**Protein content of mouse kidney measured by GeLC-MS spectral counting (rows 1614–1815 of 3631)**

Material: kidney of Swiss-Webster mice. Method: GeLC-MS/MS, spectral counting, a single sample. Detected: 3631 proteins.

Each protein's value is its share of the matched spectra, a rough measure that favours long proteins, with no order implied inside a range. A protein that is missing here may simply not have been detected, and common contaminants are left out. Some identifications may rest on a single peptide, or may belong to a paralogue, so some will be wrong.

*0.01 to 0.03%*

| Gene | Protein name |
| --- | --- |
| 1110014N23Rik | Protein fat-free homolog |
| 1110037F02Rik | hypothetical protein LOC66185 |
| 1300018J18Rik | Selenoprotein O |
| 1810027O10Rik | UPF0451 protein C17orf61 homolog |
| 2310035C23Rik | LisH domain and HEAT repeat-containing protein KIAA1468 |
| 2610018G03Rik | Serine/threonine-protein kinase MST4 |
| 2810405K02Rik | Uncharacterized protein C1orf93 homolog |
| 2810407C02Rik | Selenoprotein T |
| Aars2 | Alanine--tRNA ligase, mitochondrial |
| Abcc1 | Multidrug resistance-associated protein 1 |
| Acot4 | Peroxisomal succinyl-coenzyme A thioesterase |
| Adcy6 | Adenylate cyclase type 6 |
| Adi1 | Acireductone dioxygenase |
| Alcam | CD166 antigen |
| Anks4b | Ankyrin repeat and SAM domain-containing protein 4B |
| Ap1s1 | AP-1 complex subunit sigma-1A |
| Apoa1bp | Apolipoprotein A-I-binding protein |
| Aprt | Adenine phosphoribosyltransferase |
| Arf4 | ADP-ribosylation factor 4 |
| Arpc1a | Actin-related protein 2/3 complex subunit 1A |
| Arpc3 | Actin-related protein 2/3 complex subunit 3 |
| Asph | Aspartyl/asparaginyl beta-hydroxylase |
| Atp13a1 | Endoplasmic reticulum transmembrane helix translocase |
| B2m | Beta-2-microglobulin |
| Bat3 | Large proline-rich protein BAT3 |
| BC089597 | cis-retinol/3alpha hydroxysterol short-chain dehydrogenase-like |
| Bhmt2 | S-methylmethionine--homocysteine S-methyltransferase BHMT2 |
| Btf3l4 | Transcription factor BTF3 homolog 4 |
| Bub3 | Mitotic checkpoint protein BUB3 |
| Bzw1 | eIF5-mimic protein 2 |
| Cab39 | Calcium-binding protein 39 |
| Capza1 | F-actin-capping protein subunit alpha-1 |
| Casr | Extracellular calcium-sensing receptor |
| Cbx1 | Chromobox protein homolog 1 |
| Cd151 | CD151 antigen |
| Cdc42bpb | Serine/threonine-protein kinase MRCK beta |
| Cfl2 | Cofilin-2 |
| Ckm | Creatine kinase M-type |
| Clic5 | Chloride intracellular channel protein 5 |
| Cnpy2 | Protein canopy homolog 2 |
| Col15a1 | Collagen alpha-1(XV) chain |
| Commd8 | COMM domain-containing protein 8 |
| Cops6 | COP9 signalosome complex subunit 6 |
| Copz1 | Coatomer subunit zeta-1 |
| Cox4nb | Neighbor of COX4 |
| Csrp2 | Cysteine and glycine-rich protein 2 |
| Cttn | Src substrate cortactin |
| Cul4b | Cullin-4B |
| Dag1 | Dystroglycan 1 |
| Ddc | Aromatic-L-amino-acid decarboxylase |
| Dguok | Deoxyguanosine kinase, mitochondrial |
| Dhx29 | ATP-dependent RNA helicase DHX29 |
| Dnaja3 | DnaJ homolog subfamily A member 3, mitochondrial |
| Dnajc10 | DnaJ homolog subfamily C member 10 |
| Dnajc5 | DnaJ homolog subfamily C member 5 |
| Dpyd | Dihydropyrimidine dehydrogenase [NADP(+)] |
| Dsp | Desmoplakin |
| Dynll2 | Dynein light chain 2, cytoplasmic |
| Eif2s2 | Eukaryotic translation initiation factor 2 subunit 2 |
| Eif3g | Eukaryotic translation initiation factor 3 subunit G |
| Eif3h | Eukaryotic translation initiation factor 3 subunit H |
| Eif4e | Eukaryotic translation initiation factor 4E |
| Eif4g3 | Eukaryotic translation initiation factor 4 gamma 3 |
| Exoc2 | Exocyst complex component 2 |
| Exoc7 | Exocyst complex component 7 |
| Fadd | FAS-associated death domain protein |
| Fam129b | Niban-like protein 1 |
| Farsa | Phenylalanine--tRNA ligase alpha subunit |
| Fech | Ferrochelatase, mitochondrial |
| Fkbp15 | FK506-binding protein 15 |
| Flii | Protein flightless-1 homolog |
| Fuk | L-fucose kinase |
| Fus | RNA-binding protein FUS |
| Gcsh | Glycine cleavage system H protein, mitochondrial |
| Glrx | Glutaredoxin-1 |
| Gm10159 | 40S ribosomal protein S13 |
| Gm13671 | 39S ribosomal protein L23, mitochondrial |
| Gm4963 | similar to ribosomal protein S25 |
| Gm5121 | similar to ribosomal protein S8 isoform 1 |
| Gm5409 | Try10-like trypsinogen |
| Gm5457 | hypothetical protein |
| Gm6654 | similar to ribosomal protein S26 |
| Gm9385 | similar to ribosomal protein L24 |
| Gm9803 | Mitochondrial import inner membrane translocase subunit Tim16 |
| Gnpnat1 | Glucosamine 6-phosphate N-acetyltransferase |
| Gripap1 | GRIP1-associated protein 1 |
| Gsta2 | Glutathione S-transferase A2 |
| Gstp1 | Glutathione S-transferase P 1 |
| Herc4 | Probable E3 ubiquitin-protein ligase HERC4 |
| Hnrnpc | Heterogeneous nuclear ribonucleoproteins C1/C2 |
| Hnrpll | Heterogeneous nuclear ribonucleoprotein L-like |
| Hook1 | Protein Hook homolog 1 |
| Hsd11b1 | 11-beta-hydroxysteroid dehydrogenase 1 |
| Igfbp7 | Insulin-like growth factor-binding protein 7 |
| Inpp5b | Type II inositol 1,4,5-trisphosphate 5-phosphatase |
| IPI00113617 | 23 kDa protein |
| Ipo4 | Importin-4 |
| Iscu | Iron-sulfur cluster assembly enzyme ISCU |
| Isoc1 | Isochorismatase domain-containing protein 1 |
| Kdelr1 | ER lumen protein-retaining receptor 1 |
| Kng1 | Kininogen-1 |
| Krt18 | Keratin, type I cytoskeletal 18 |
| Lama5 | Laminin subunit alpha-5 |
| Leprel1 | Prolyl 3-hydroxylase 2 |
| LOC100046213 | Histone H2B type 1-F/J/L |
| LOC677143 | Sideroflexin-2 |
| LOC677317 | hypothetical protein isoform 4 |
| Lonp2 | Lon protease homolog 2, peroxisomal |
| Map2k2 | Dual specificity mitogen-activated protein kinase kinase 2 |
| Mcm3 | DNA replication licensing factor MCM3 |
| Mcm6 | DNA replication licensing factor MCM6 |
| Memo1 | Protein MEMO1 |
| Mia3 | Transport and Golgi organization protein 1 homolog |
| Mlycd | Malonyl-CoA decarboxylase, mitochondrial |
| Mrpl50 | Large ribosomal subunit protein mL50 |
| Mrps23 | Small ribosomal subunit protein mS23 |
| Msh2 | DNA mismatch repair protein Msh2 |
| Mthfs | 5-formyltetrahydrofolate cyclo-ligase |
| Myg1 | MYG1 exonuclease |
| Myo1b | Unconventional myosin-Ib |
| Naalad2 | N-acetylated-alpha-linked acidic dipeptidase 2 |
| Nadsyn1 | Glutamine-dependent NAD(+) synthetase |
| Naga | Alpha-N-acetylgalactosaminidase |
| Nap1l1 | Nucleosome assembly protein 1-like 1 |
| Ncam1 | Neural cell adhesion molecule 1 |
| Ndufaf4 | NADH dehydrogenase [ubiquinone] 1 alpha subcomplex assembly factor 4 |
| Nid1 | Nidogen-1 |
| Nqo1 | NAD(P)H dehydrogenase [quinone] 1 |
| Nt5c2 | Cytosolic purine 5'-nucleotidase |
| Nudt21 | Cleavage and polyadenylation specificity factor subunit 5 |
| Oxsr1 | Serine/threonine-protein kinase OSR1 |
| Pdgfrb | Platelet-derived growth factor receptor beta |
| Pds5b | Sister chromatid cohesion protein PDS5 homolog B |
| Pgp | Glycerol-3-phosphate phosphatase |
| Pgrmc2 | Membrane-associated progesterone receptor component 2 |
| Phgdh | D-3-phosphoglycerate dehydrogenase |
| Phyhd1 | Phytanoyl-CoA dioxygenase domain-containing protein 1 |
| Pmm2 | Phosphomannomutase 2 |
| Ppm1a | Protein phosphatase 1A |
| Ppt1 | Palmitoyl-protein thioesterase 1 |
| Prkaca | cAMP-dependent protein kinase catalytic subunit alpha |
| Prmt1 | Protein arginine N-methyltransferase 1 |
| Prps2 | Ribose-phosphate pyrophosphokinase 2 |
| Prpsap2 | Phosphoribosyl pyrophosphate synthase-associated protein 2 |
| Psmd14 | 26S proteasome non-ATPase regulatory subunit 14 |
| Psmd4 | 26S proteasome non-ATPase regulatory subunit 4 |
| Psmd5 | 26S proteasome non-ATPase regulatory subunit 5 |
| Ptma | Prothymosin alpha |
| Ptpn11 | Tyrosine-protein phosphatase non-receptor type 11 |
| Ptprg | Receptor-type tyrosine-protein phosphatase gamma |
| Ptrf | Polymerase I and transcript release factor |
| Pvalb | Parvalbumin alpha |
| Pxmp4 | Peroxisomal membrane protein 4 |
| Rad50 | DNA repair protein RAD50 |
| Ranbp2 | E3 SUMO-protein ligase RanBP2 |
| Rhog | Rho-related GTP-binding protein RhoG |
| Rnf160 | RING finger protein 160 |
| Rpl19 | Large ribosomal subunit protein eL19 |
| Rplp1 | Large ribosomal subunit protein P1 |
| Rps14 | Small ribosomal subunit protein uS11 |
| Rps15 | Small ribosomal subunit protein uS19 |
| Rps20 | Small ribosomal subunit protein uS10 |
| Rsu1 | Ras suppressor protein 1 |
| Rtn4ip1 | NAD(P)H oxidoreductase RTN4IP1, mitochondrial |
| Samhd1 | Deoxynucleoside triphosphate triphosphohydrolase SAMHD1 |
| Sbds | Ribosome maturation protein SBDS |
| Sdr39u1 | Epimerase family protein SDR39U1 |
| Sec24b | Sec24 related gene family, member B |
| Sema4d | Semaphorin-4D |
| Sephs1 | Selenide, water dikinase 1 |
| Serpinf2 | Alpha-2-antiplasmin |
| Sf3b1 | Splicing factor 3B subunit 1 |
| Sigirr | Single Ig IL-1-related receptor |
| Slc13a3 | Na(+)/dicarboxylate cotransporter 3 |
| Slc25a21 | Mitochondrial 2-oxodicarboxylate carrier |
| Slc25a35 | Solute carrier family 25 member 35 |
| Slc25a42 | Mitochondrial coenzyme A transporter SLC25A42 |
| Slc25a45 | Solute carrier family 25 member 45 |
| Smc1a | Structural maintenance of chromosomes protein 1A |
| Smc3 | Structural maintenance of chromosomes protein 3 |
| Smpd2 | Sphingomyelin phosphodiesterase 2 |
| Spg7 | Mitochondrial inner membrane m-AAA protease component paraplegin |
| Stat1 | Signal transducer and activator of transcription 1 |
| Tbc1d13 | TBC1 domain family member 13 |
| Tmed9 | Transmembrane emp24 domain-containing protein 9 |
| Tmem14c | Transmembrane protein 14C |
| Tmem2 | Transmembrane protein 2 |
| Tmpo | Lamina-associated polypeptide 2, isoforms alpha/zeta |
| Tnpo2 | Transportin-2 |
| Tpm3 | Tropomyosin alpha-3 chain |
| Tsn | Translin |
| Tsta3 | GDP-L-fucose synthetase |
| Txndc17 | Thioredoxin domain-containing protein 17 |
| Ubr3 | E3 ubiquitin-protein ligase UBR3 |
| Uqcrq | Cytochrome b-c1 complex subunit 8 |
| Usp15 | Ubiquitin carboxyl-terminal hydrolase 15 |
| Usp47 | Ubiquitin carboxyl-terminal hydrolase 47 |
| Vat1 | Synaptic vesicle membrane protein VAT-1 homolog |
| Vill | Villin-like protein |
| Vnn1 | Pantetheinase |
| Vps36 | Vacuolar protein-sorting-associated protein 36 |
| Xdh | Xanthine dehydrogenase/oxidase |